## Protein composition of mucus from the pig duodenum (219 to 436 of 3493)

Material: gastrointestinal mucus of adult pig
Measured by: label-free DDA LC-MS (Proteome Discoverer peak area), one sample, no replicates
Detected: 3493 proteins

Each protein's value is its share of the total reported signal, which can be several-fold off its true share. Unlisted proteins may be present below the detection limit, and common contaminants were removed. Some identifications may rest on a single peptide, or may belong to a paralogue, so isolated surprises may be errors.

| rank | gene | accession | name | amount (%) |
| --- | --- | --- | --- | --- |
| 219 | MT-CO1 | O79876 | Cytochrome c oxidase subunit 1 | 0.086 |
| 220 | A0A286ZYQ7 | A0A286ZYQ7 | Ig-like domain-containing protein | 0.086 |
| 221 | PDIA6 | A0A5G2RA90 | Uncharacterized protein | 0.086 |
| 222 | ACTN1 | A0A5G2R6T7 | Uncharacterized protein | 0.086 |
| 223 | A0A287ATT2 | A0A287ATT2 | Ig-like domain-containing protein | 0.085 |
| 224 | TKFC | F1RKQ4 | Triokinase/FMN cyclase | 0.085 |
| 225 | PRDX2 | F1SDX9 | Peroxiredoxin-2 | 0.084 |
| 226 | ATP5PO | A0A2C9F3A3 | ATP synthase subunit O, mitochondrial | 0.084 |
| 227 | RPS7 | I3L5B2 | 40S ribosomal protein S7 | 0.084 |
| 228 | NDUFS3 | A0A286ZNN4 | NADH dehydrogenase ubiquinone iron-sulfur protein 3, mitochondrial | 0.083 |
| 229 | NCL | A0A5G2QXD8 | Nucleolin | 0.082 |
| 230 | NME2 | Q2EN76 | Nucleoside diphosphate kinase B | 0.082 |
| 231 | TCN1 | P17630 | Transcobalamin-1 | 0.082 |
| 232 | RPS18 | P62272 | Small ribosomal subunit protein uS13 | 0.081 |
| 233 | DHRS11 | A0A5G2QKV4 | Uncharacterized protein | 0.081 |
| 234 | CAT | F1SGS9 | Catalase | 0.081 |
| 235 | MAOB | K7GKH7 | Amine oxidase | 0.08 |
| 236 | STAT1 | Q764M5 | Signal transducer and activator of transcription 1 | 0.08 |
| 237 | RPN1 | Q9GMB0 | Dolichyl-diphosphooligosaccharide--protein glycosyltransferase subunit 1 | 0.079 |
| 238 | ALDH2 | Q2XQV4 | Aldehyde dehydrogenase, mitochondrial | 0.079 |
| 239 | RPS3A | F2Z5C7 | 40S ribosomal protein S3a | 0.079 |
| 240 | ANPEP | K7GMF9 | Aminopeptidase | 0.078 |
| 241 | FBP1 | A0A287BJI2 | Fructose-1,6-bisphosphatase 1 | 0.078 |
| 242 | CHGA | F1SD66 | Chromogranin-A | 0.078 |
| 243 | LTA4H | F1SQR8 | Leukotriene A(4) hydrolase | 0.078 |
| 244 | LOC106504368 | A0A5G2R9E1 | B30.2/SPRY domain-containing protein | 0.078 |
| 245 | PGM2 | F1S4K7 | Phosphoglucomutase 2 | 0.078 |
| 246 | CMPK1 | Q29561 | UMP-CMP kinase | 0.077 |
| 247 | RAB6A | A0A5G2QQ57 | RAB6A, member RAS oncogene family | 0.077 |
| 248 | HDGF | A0A5G2QHZ3 | Heparin binding growth factor | 0.077 |
| 249 | EIF4A1 | A0A287A8V1 | Eukaryotic translation initiation factor 4A1 | 0.076 |
| 250 | LAP3 | P28839 | Cytosol aminopeptidase | 0.076 |
| 251 | A0A5G2RHK0 | A0A5G2RHK0 | B30.2/SPRY domain-containing protein | 0.076 |
| 252 | FLNB | F1SGJ3 | Filamin B | 0.076 |
| 253 | HNRNPA1 | A0A286ZPE3 | Heterogeneous nuclear ribonucleoprotein A1 | 0.075 |
| 254 | LOC100624891 | I3LTQ3 | UDP-glucuronosyltransferase | 0.075 |
| 255 | SRSF3 | F1RY92 | Serine and arginine rich splicing factor 3 | 0.075 |
| 256 | VCP | A0A480IPJ6 | Transitional endoplasmic reticulum ATPase | 0.074 |
| 257 | GOT2 | A0A287A044 | Aspartate aminotransferase | 0.074 |
| 258 | SLA-2 | A0A287AQG3 | Ig-like domain-containing protein | 0.074 |
| 259 | PIGR | F1SEY8 | Polymeric immunoglobulin receptor | 0.074 |
| 260 | MGAM | A0A287A042 | Maltase-glucoamylase | 0.073 |
| 261 | HNRNPF | F1RG16 | Heterogeneous nuclear ribonucleoprotein F | 0.073 |
| 262 | HKDC1 | A0A286ZQ27 | Hexokinase domain containing 1 | 0.073 |
| 263 | RPL35 | Q29361 | Large ribosomal subunit protein uL29 | 0.073 |
| 264 | HIST1H1E | A0A286ZZB7 | Histone cluster 1 H1 family member e | 0.072 |
| 265 | ACO2 | F1SRC5 | Aconitate hydratase, mitochondrial | 0.072 |
| 266 | PHB | F2Z543 | Prohibitin | 0.071 |
| 267 | RPL27A | A0A287AWS4 | 60S ribosomal protein L27a | 0.071 |
| 268 | ATP5IF1 | Q29307 | ATPase inhibitor, mitochondrial | 0.071 |
| 269 | ARCN1 | A0A5G2QS67 | Archain 1 | 0.071 |
| 270 | ILF3 | K7GL83 | Interleukin enhancer binding factor 3 | 0.071 |
| 271 | EIF4A2 | F6Q8Z7 | Eukaryotic translation initiation factor 4A2 | 0.071 |
| 272 | SAR1B | Q5PYH3 | Small COPII coat GTPase SAR1B | 0.071 |
| 273 | B2M | A0A5G2QVI0 | Beta-2-microglobulin | 0.07 |
| 274 | JCHAIN | A0A5G2QR26 | Joining chain of multimeric IgA and IgM | 0.069 |
| 275 | MVP | I3LQ79 | Major vault protein | 0.068 |
| 276 | MDH2 | P00346 | Malate dehydrogenase, mitochondrial | 0.067 |
| 277 | EEF1D | A0A287BF97 | Eukaryotic translation elongation factor 1 delta | 0.067 |
| 278 | RPLP2 | A0A287B7U0 | 60S acidic ribosomal protein P2 | 0.067 |
| 279 | FDPS | A0A5G2QST4 | Farnesyl diphosphate synthase | 0.067 |
| 280 | SUCLG2 | A0A287BA45 | Succinate--CoA ligase | 0.066 |
| 281 | BTNL2 | F1RQ42 | Butyrophilin like 2 | 0.066 |
| 282 | RPL29 | Q95281 | Large ribosomal subunit protein eL29 | 0.066 |
| 283 | MYO1A | A0A287A270 | Myosin IA | 0.066 |
| 284 | MDH1 | P11708 | Malate dehydrogenase, cytoplasmic | 0.066 |
| 285 | RPL11 | Q29205 | Large ribosomal subunit protein uL5 | 0.066 |
| 286 | GBP1 | A0A287BSF6 | GB1/RHD3-type G domain-containing protein | 0.065 |
| 287 | HYOU1 | A0A286ZZF0 | Hypoxia up-regulated 1 | 0.065 |
| 288 | PCBP2 | A0A5G2QVL8 | Poly(rC) binding protein 2 | 0.065 |
| 289 | LASP1 | M3VJZ7 | LIM and SH3 domain protein 1 | 0.065 |
| 290 | PRDX1 | F1S3U9 | Peroxiredoxin 1 | 0.065 |
| 291 | COX7B | A0A287B105 | Cytochrome c oxidase subunit 7B | 0.065 |
| 292 | RPS13 | F6Q5P0 | 40S ribosomal protein S13 | 0.064 |
| 293 | Jup | Q8WNW3 | Junction plakoglobin | 0.064 |
| 294 | SSB | F1S1V1 | Lupus La protein | 0.063 |
| 295 | CTSD | A0A286ZX26 | Cathepsin D | 0.063 |
| 296 | CKB | I3LPB5 | Creatine kinase B-type | 0.063 |
| 297 | BDH2 | A0A286ZSA7 | 3-hydroxybutyrate dehydrogenase 2 | 0.062 |
| 298 | ERP29 | F1RJM2 | Endoplasmic reticulum resident protein 29 | 0.062 |
| 299 | HNRNPH1 | A0A287BCL0 | Heterogeneous nuclear ribonucleoprotein H1 | 0.062 |
| 300 | RAB8B | A0A286ZUS1 | RAB8B, member RAS oncogene family | 0.062 |
| 301 | MYL6 | P60662 | Myosin light polypeptide 6 | 0.061 |
| 302 | RAB35 | A0A5G2QWE8 | Uncharacterized protein | 0.061 |
| 303 | HSD17B11 | A0A5G2QNX0 | Hydroxysteroid 17-beta dehydrogenase 11 | 0.061 |
| 304 | YBX1 | I3LFV4 | Y-box binding protein 1 | 0.061 |
| 305 | RPL3 | A0A5G2Q8T9 | 60S ribosomal protein L3 | 0.061 |
| 306 | ARPC4 | B5APU9 | Actin-related protein 2/3 complex subunit 4 | 0.06 |
| 307 | RPS3 | Q0Z8U2 | Small ribosomal subunit protein uS3 | 0.06 |
| 308 | NDUFB10 | I3LDC3 | NADH:ubiquinone oxidoreductase subunit B10 | 0.06 |
| 309 | PHB2 | A0A287B037 | Uncharacterized protein | 0.059 |
| 310 | NDUFA10 | F1SIS9 | NADH dehydrogenase [ubiquinone] 1 alpha subcomplex subunit 10, mitochondrial | 0.058 |
| 311 | CCT3 | A0A287AMZ2 | T-complex protein 1 subunit gamma | 0.058 |
| 312 | COX5B | Q5S3G4 | Cytochrome c oxidase subunit 5B, mitochondrial | 0.058 |
| 313 | RAB14 | Q52NJ6 | Ras-related protein Rab-14 | 0.058 |
| 314 | TXNDC5 | A0A287ARZ1 | Thioredoxin domain containing 5 | 0.057 |
| 315 | EPCAM | A0A5G2R0E2 | Uncharacterized protein | 0.057 |
| 316 | CYC1 | A0A287AZF9 | Cytochrome c1 | 0.057 |
| 317 | MT-ND4 | O79881 | NADH-ubiquinone oxidoreductase chain 4 | 0.057 |
| 318 | RAB3D | A0A287BLN4 | RAB3D, member RAS oncogene family | 0.057 |
| 319 | RAB3B | F1S6G3 | RAB3B, member RAS oncogene family | 0.057 |
| 320 | ARF3 | A0A287B5T6 | Uncharacterized protein | 0.056 |
| 321 | MAP4 | A0A287B5L5 | Microtubule-associated protein | 0.056 |
| 322 | LOC100738425 | A0A287AVL4 | Multidrug resistance-associated protein 4 | 0.055 |
| 323 | RPL10A | A0A287BSA8 | Ribosomal protein | 0.055 |
| 324 | MYH9 | A0A5G2R8R0 | Myosin heavy chain 9 | 0.055 |
| 325 | RPL7A | A0A287BM53 | 60S ribosomal protein L7a | 0.055 |
| 326 | CFB | Q03710 | Complement factor B | 0.055 |
| 327 | OGDH | K9IVI1 | 2-oxoglutarate dehydrogenase, mitochondrial | 0.055 |
| 328 | RPS26 | P49171 | Small ribosomal subunit protein eS26 | 0.055 |
| 329 | HMGA1 | A0A286ZLG6 | High mobility group AT-hook 1 | 0.054 |
| 330 | RPL32 | Q6QAT0 | Large ribosomal subunit protein eL32 | 0.054 |
| 331 | FASN | I3LC73 | Carrier domain-containing protein | 0.054 |
| 332 | LOC106504547 | A0A287AGW0 | SERPIN domain-containing protein | 0.054 |
| 333 | TCP1 | F1SB63 | Uncharacterized protein | 0.053 |
| 334 | PPP1CA | Q2EHH8 | Serine/threonine-protein phosphatase | 0.053 |
| 335 | ETFB | A0A5G2R0H0 | Electron transfer flavoprotein subunit beta | 0.053 |
| 336 | WDR1 | A0A5G2R8D7 | WD repeat domain 1 | 0.053 |
| 337 | ACSS2 | F1S4Y0 | Acetyl-coenzyme A synthetase, cytoplasmic isoform 1 | 0.053 |
| 338 | RPS16 | Q29201 | Small ribosomal subunit protein uS9 | 0.052 |
| 339 | ALDH9A1 | Q29228 | 4-trimethylaminobutyraldehyde dehydrogenase | 0.052 |
| 340 | A2M | A0A5G2Q8I9 | Alpha-2-macroglobulin | 0.052 |
| 341 | BCAP31 | F1S2A8 | B cell receptor associated protein 31 | 0.052 |
| 342 | COPB1 | F1S982 | Coatomer subunit beta | 0.051 |
| 343 | CS | P00889 | Citrate synthase, mitochondrial | 0.051 |
| 344 | POR | A0A287BS12 | NADPH--cytochrome P450 reductase | 0.051 |
| 345 | DHX9 | K7GND3 | ATP-dependent RNA helicase A | 0.051 |
| 346 | RPL19 | F2Z546 | Ribosomal protein L19 | 0.05 |
| 347 | USO1 | A0A5G2R5V7 | USO1 vesicle transport factor | 0.049 |
| 348 | DSP | F1RW75 | Desmoplakin | 0.049 |
| 349 | COPA | F1RJX8 | Coatomer subunit alpha | 0.049 |
| 350 | RPL37A | A0A287AME4 | Uncharacterized protein | 0.049 |
| 351 | IQGAP2 | F1S2H8 | IQ motif containing GTPase activating protein 2 | 0.048 |
| 352 | PABPC1 | F2Z557 | Polyadenylate-binding protein | 0.048 |
| 353 | SDHA | A0A5G2Q7D7 | Succinate dehydrogenase [ubiquinone] flavoprotein subunit, mitochondrial | 0.048 |
| 354 | TALDO1 | Q29593 | Transaldolase | 0.048 |
| 355 | HPX | A0A5G2QGR8 | Hemopexin | 0.048 |
| 356 | NDUFS1 | F1SHD7 | NADH:ubiquinone oxidoreductase core subunit S1 | 0.048 |
| 357 | SCIN | A0A287AE16 | Adseverin | 0.048 |
| 358 | SH3BGRL3 | A0A5G2QTG5 | SH3 domain binding glutamate rich protein like 3 | 0.048 |
| 359 | NONO | A0A287B3Y2 | Non-POU domain containing octamer binding | 0.047 |
| 360 | NDUFB9 | K7GSE5 | NADH:ubiquinone oxidoreductase subunit B9 | 0.047 |
| 361 | CAMK2D | Q95266 | Calcium/calmodulin-dependent protein kinase type II subunit delta | 0.047 |
| 362 | HSPA4 | A0A287B6J6 | Heat shock protein family A (Hsp70) member 4 | 0.047 |
| 363 | PLEC | A0A287B0Y8 | Plectin | 0.047 |
| 364 | SET | A0A5G2QKJ5 | Uncharacterized protein | 0.047 |
| 365 | NDUFB3 | A0A287AS93 | NADH:ubiquinone oxidoreductase subunit B3 | 0.046 |
| 366 | FIS1 | A0A287ADK7 | Mitochondrial fission 1 protein | 0.046 |
| 367 | IDH2 | P33198 | Isocitrate dehydrogenase [NADP], mitochondrial | 0.046 |
| 368 | PSMB1 | A0A287BPP9 | Proteasome subunit beta | 0.046 |
| 369 | RPL15 | A0A286ZL65 | Ribosomal protein L15 | 0.046 |
| 370 | CRYL1 | A0A287B6X3 | Lambda-crystallin homolog | 0.046 |
| 371 | ELOVL1 | A0A287BGL6 | ELOVL fatty acid elongase 1 | 0.046 |
| 372 | DDX39B | Q29024 | Spliceosome RNA helicase DDX39B | 0.046 |
| 373 | ATP6V0C | A0A5G2QWF0 | Uncharacterized protein | 0.046 |
| 374 | GNB4 | A0A287A365 | G protein subunit beta 4 | 0.045 |
| 375 | RPS25 | F2Z5G8 | 40S ribosomal protein S25 | 0.045 |
| 376 | CCT2 | F6Q936 | Chaperonin containing TCP1 subunit 2 | 0.045 |
| 377 | NDUFC2 | A0A480JRW3 | NADH dehydrogenase ubiquinone 1 subunit C2 | 0.045 |
| 378 | KHK | I3LVE1 | Ketohexokinase | 0.045 |
| 379 | RPS15 | A0A287AMU5 | 40S ribosomal protein S15 | 0.045 |
| 380 | RPL22 | A0A5G2QFP8 | 60S ribosomal protein L22 | 0.045 |
| 381 | UBA1 | A0A5K1U589 | Ubiquitin like modifier activating enzyme 1 | 0.045 |
| 382 | RPS24 | A0A5G2QXQ1 | Uncharacterized protein | 0.045 |
| 383 | PPP1CC | Q2EHH7 | Serine/threonine-protein phosphatase | 0.045 |
| 384 | ALDH6A1 | A0A5G2RA17 | Aldehyde dehydrogenase 6 family member A1 | 0.045 |
| 385 | ND1 | A0A0U1RS44 | NADH-ubiquinone oxidoreductase chain 1 | 0.045 |
| 386 | IMMT | A0A5G2QM23 | Inner membrane mitochondrial protein | 0.045 |
| 387 | COPG1 | A0A5G2QNM8 | Coatomer protein complex subunit gamma 1 | 0.044 |
| 388 | SLC25A1 | F1RK74 | Solute carrier family 25 member 1 | 0.044 |
| 389 | CLDN7 | I3LNC8 | Claudin 7 | 0.044 |
| 390 | PDLIM5 | A0A287A1G4 | PDZ and LIM domain 5 | 0.044 |
| 391 | TST | F1SKL2 | Sulfurtransferase | 0.044 |
| 392 | MPP1 | K7GP41 | 55 kDa erythrocyte membrane protein isoform 1 | 0.044 |
| 393 | GPA33 | A0A5G2R872 | Glycoprotein A33 | 0.044 |
| 394 | RPL5 | F1S530 | 60S ribosomal protein L5 | 0.044 |
| 395 | CHMP4B | F1S4Z2 | Charged multivesicular body protein 4B | 0.044 |
| 396 | LOC396684 | A0A5G2QRD3 | Alpha-1-antichymotrypsin 2 | 0.044 |
| 397 | GLO1 | I3LDM7 | Lactoylglutathione lyase | 0.044 |
| 398 | ARF5 | B9V4F0 | ADP-ribosylation factor 5 | 0.043 |
| 399 | UBE2NL | A0A5G2RGI4 | Ubiquitin conjugating enzyme E2 N like (gene/pseudogene) | 0.043 |
| 400 | REEP6 | I3LNY0 | Receptor expression-enhancing protein | 0.043 |
| 401 | SPTAN1 | F1RR78 | Spectrin alpha, non-erythrocytic 1 | 0.043 |
| 402 | CES3 | I3LEI5 | Carboxylic ester hydrolase | 0.043 |
| 403 | PSMB4 | A0A287B088 | Proteasome subunit beta | 0.043 |
| 404 | RPS5 | F2Z5E6 | 40S ribosomal protein S5 | 0.043 |
| 405 | DECR1 | A0A5G2QV44 | Uncharacterized protein | 0.043 |
| 406 | FUS | K7GSY7 | FUS RNA binding protein | 0.043 |
| 407 | EPRS | F1S9K5 | Bifunctional glutamate/proline--tRNA ligase | 0.043 |
| 408 | TMED10 | A0A286ZV95 | Transmembrane emp24 domain-containing protein 10 | 0.043 |
| 409 | NDUFA2 | F1RGE3 | NADH dehydrogenase [ubiquinone] 1 alpha subcomplex subunit 2 | 0.043 |
| 410 | SELENBP1 | A0A5G2R8J3 | Selenium binding protein 1 | 0.042 |
| 411 | RPL26L1 | F2Z5N5 | 60S ribosomal protein L26-like 1 isoform X1 | 0.042 |
| 412 | OAS2 | A0A5G2QPJ5 | 2'-5'-oligoadenylate synthetase 2 | 0.042 |
| 413 | RPS23 | F2Z512 | 40S ribosomal protein S23 | 0.042 |
| 414 | RPL23A | A0A286ZL51 | Ribosomal protein L23a | 0.042 |
| 415 | TOMM40 | F1RM44 | Translocase of outer mitochondrial membrane 40 | 0.042 |
| 416 | RPS11 | F2Z4Y8 | Ribosomal protein S11 | 0.042 |
| 417 | PCK2 | A0A287ABW0 | Phosphoenolpyruvate carboxykinase 2, mitochondrial | 0.041 |
| 418 | COX6C | A1XQT2 | Cytochrome c oxidase subunit 6C | 0.041 |
| 419 | MUC5AC | A0A287ANG4 | Uncharacterized protein | 0.041 |
| 420 | RAC2 | A0A5G2R6S0 | Rac family small GTPase 2 | 0.041 |
| 421 | MYO1D | A0A287ARN5 | Myosin ID | 0.041 |
| 422 | DAZAP1 | A0A5G2QQX9 | DAZ associated protein 1 | 0.041 |
| 423 | PRKCSH | F1S596 | Glucosidase 2 subunit beta isoform 2 | 0.041 |
| 424 | S100A6 | I3L7Z6 | Protein S100 | 0.041 |
| 425 | PDCD6IP | A0A287A5B4 | BRO1 domain-containing protein | 0.041 |
| 426 | MYO7B | F1RQH5 | Myosin VIIB | 0.041 |
| 427 | RPL23 | P62831 | Large ribosomal subunit protein uL14 | 0.04 |
| 428 | VAPA | A0A287BBB5 | VAMP associated protein A | 0.04 |
| 429 | AOC1 | Q9TRC7 | Diamine oxidase [copper-containing] | 0.04 |
| 430 | CLINT1 | A0A287AP85 | Clathrin interactor 1 | 0.04 |
| 431 | GLRX3 | A0A480M761 | Glutaredoxin 3 | 0.04 |
| 432 | FAU | P62863 | Small ribosomal subunit protein eS30 | 0.039 |
| 433 | TTR | A0A5G2QIE9 | Transthyretin | 0.039 |
| 434 | MYH10 | F1SSA6 | Myosin motor domain-containing protein | 0.039 |
| 435 | EHHADH | I3LJ48 | Enoyl-CoA hydratase and 3-hydroxyacyl CoA dehydrogenase | 0.039 |
| 436 | PPP1CB | A0A5G2R6F8 | Serine/threonine-protein phosphatase PP1-beta catalytic subunit | 0.039 |